# Fecal bile acids when GUT-103 precedes EER colonization in gnotobiotic Il10-deficient mice

Germ-free Il10-deficient mice were given the 17-strain bacterial consortium GUT-103 first, as prevention, and then colonized with colitis-inducing EER strains. They were compared with mice colonized with EER strains only. Unconjugated bile acids in feces were measured by targeted LC-MS/MS.

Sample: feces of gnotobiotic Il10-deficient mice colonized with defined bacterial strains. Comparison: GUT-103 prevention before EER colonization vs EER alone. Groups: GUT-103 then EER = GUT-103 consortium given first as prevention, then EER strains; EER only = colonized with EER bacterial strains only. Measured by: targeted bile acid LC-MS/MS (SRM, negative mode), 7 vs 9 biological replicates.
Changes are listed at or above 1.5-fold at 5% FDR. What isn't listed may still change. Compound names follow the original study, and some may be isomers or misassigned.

Of 7 compounds tested, 6 were higher and none lower in “GUT-103 then EER” than in “EER only”.

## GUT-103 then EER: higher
alpha-Muricholic acid: 44-fold, 7/7 agree; beta-Muricholic acid: 40-fold, 7/7 agree; Chenodeoxycholic acid: 21-fold, 7/7 agree; Ursodeoxycholic acid: 18-fold, 7/7 agree; Cholic acid: 3.1-fold, 7/7 agree; Lithocholic acid: 2.5-fold, 7/7 agree.

Free alpha- and beta-muricholic acid, chenodeoxycholic acid and ursodeoxycholic acid rise most. The first three are primary bile acids (the muricholic acids are mouse-specific), while ursodeoxycholic acid is a bacterially derived secondary bile acid. Their rise is consistent with greater deconjugation by the added strains. Conjugated bile acids were not measured.